**Rattus norvegicus Kcna6 – Potassium voltage-gated channel subfamily A member 6**

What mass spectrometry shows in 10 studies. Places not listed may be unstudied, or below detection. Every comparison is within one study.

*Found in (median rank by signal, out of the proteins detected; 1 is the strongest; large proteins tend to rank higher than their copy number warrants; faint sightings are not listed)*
* cerebellar white matter  rank 1700 of 4900 (1 study)
* brain  rank 1900 of 5500 (2 studies, 1400 to 2500)
* hippocampus  rank 2400 of 8000 (3 studies, 1700 to 5000)
* frontal cortex  rank 2800 of 5800 (2 studies, 2400 to 3200)
* spinal cord  rank 3500 of 5500 (2 studies, 3100 to 3800)